Large ribosomal subunit protein uL10 (rplJ) in Enterococcus faecalis

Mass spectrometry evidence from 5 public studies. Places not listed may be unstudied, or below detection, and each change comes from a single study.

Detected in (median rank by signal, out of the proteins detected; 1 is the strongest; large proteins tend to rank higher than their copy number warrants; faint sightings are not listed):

  biofilm (Proteus mirabilis with Enterococcus faecalis) [#120 of 5000 (1 study)]
  cultured cells [#76 of 1700 (3 studies, 30 to 110)]

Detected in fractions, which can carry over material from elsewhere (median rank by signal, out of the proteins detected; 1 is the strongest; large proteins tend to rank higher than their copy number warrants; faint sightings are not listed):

  cultured cells, soluble fraction [#15 of 1500 (1 study)]